Title: OSBPL8 – Oxysterol-binding protein, Canis lupus [J9NTR3]

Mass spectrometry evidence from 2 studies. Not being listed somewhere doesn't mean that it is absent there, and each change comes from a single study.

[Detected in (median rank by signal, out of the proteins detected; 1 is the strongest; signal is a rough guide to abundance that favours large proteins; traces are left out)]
endothelial colony-forming cells  no. 4200 of 7200 (1 study)

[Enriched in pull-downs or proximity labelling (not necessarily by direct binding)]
claudin 1 pull-down vs GFP alone — anti-GFP pull-downs from MDCK-C7 cells expressing tagged human claudins or GFP — 2.4-fold (n=4)
claudin 15 pull-down vs GFP alone — anti-GFP pull-downs from MDCK-C7 cells expressing tagged human claudins or GFP — 3.5-fold (n=4)
claudin 18.1 pull-down vs GFP alone — anti-GFP pull-downs from MDCK-C7 cells expressing tagged human claudins or GFP — 4.4-fold (n=4)
claudin 18.2 pull-down vs GFP alone — anti-GFP pull-downs from MDCK-C7 cells expressing tagged human claudins or GFP — 2.9-fold (n=4); this study has 2 more such comparisons